TransThyretin-Related family domain (ttr-32), Caenorhabditis elegans

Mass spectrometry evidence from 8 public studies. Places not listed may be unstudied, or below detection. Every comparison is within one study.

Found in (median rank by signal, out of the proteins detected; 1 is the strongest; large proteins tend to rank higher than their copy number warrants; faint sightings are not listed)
• whole body	rank 2600 of 5100 (2 studies, 2500 to 2800)
• whole organism	rank 2500 of 4000 (2 studies, 2400 to 2600)
• whole animal	rank 3900 of 6000 (1 study)

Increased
• adult day 10 vs adult day 5 — single whole adult Caenorhabditis elegans worms — 2.4x (n=10)
• mobility class C vs mobility class B — single whole aged Caenorhabditis elegans worms — 2x (n=10)
• UV-B (60 mJ/cm2, 6 h) vs mock treatment — whole L1 larvae of Caenorhabditis elegans (wild type N2) — 1.8x (n=5)
• UV-B (60 mJ/cm2, 6 h) vs mock treatment — whole L1 larvae of Caenorhabditis elegans lin-52(n771) mutants — 1.6x (n=5)
• day 15 vs day 1 of adulthood, wild type — whole adult C. elegans worms — 3.5x (n=4)
• adult day 12 vs adult day 2, both control RNAi — whole adult Caenorhabditis elegans worms fed E. coli HT115 — 3.4x (n=5)